**DKFZp451C205 – GrpE protein homolog, Homo sapiens**

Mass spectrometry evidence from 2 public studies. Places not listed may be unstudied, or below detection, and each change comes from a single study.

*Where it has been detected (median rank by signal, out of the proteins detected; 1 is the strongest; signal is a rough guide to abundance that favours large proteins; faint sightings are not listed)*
- KCNR cells	no. 2000 of 8700 (1 study)
- MAST109 cells	no. 3800 of 8700 (1 study)
- Mast97 cells	no. 4000 of 8700 (1 study)
- HMC3 cells	no. 4000 of 8200 (1 study)